# aspg (asparaginase), Danio rerio

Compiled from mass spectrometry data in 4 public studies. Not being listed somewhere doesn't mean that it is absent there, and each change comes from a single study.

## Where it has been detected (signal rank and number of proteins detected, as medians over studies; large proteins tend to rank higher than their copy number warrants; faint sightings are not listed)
  liver [rank 960 of 5200 (1 study)]
  sperm [rank 1100 of 4700 (1 study)]
  PAC2 cells [rank 2400 of 6400 (1 study)]
  larval trunk [rank 3800 of 5700 (1 study)]

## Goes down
  day 28 (late stationary phase) vs day 4 (early exponential phase) [zebrafish PAC2 embryonic cell line cultured cells]: 1.9-fold (n=3)
  day 18 (early stationary phase) vs day 7 (mid-exponential phase) [zebrafish PAC2 embryonic cell line cultured cells]: 1.7-fold (n=3)